C1GALT1 Glycoprotein-N-acetylgalactosamine 3-beta-galactosyltransferase 1, Chlorocebus sabaeus

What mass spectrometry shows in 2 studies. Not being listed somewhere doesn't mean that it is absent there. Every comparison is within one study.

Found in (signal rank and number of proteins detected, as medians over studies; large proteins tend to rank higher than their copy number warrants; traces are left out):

Vero E6 cells  rank 1800 of 6100 (1 study)
Vero E6 cells (Chlorocebus sabaeus with Severe acute respiratory syndrome coronavirus 2)  rank 2300 of 6100 (1 study)
COS-7 cells  rank 3600 of 7900 (1 study)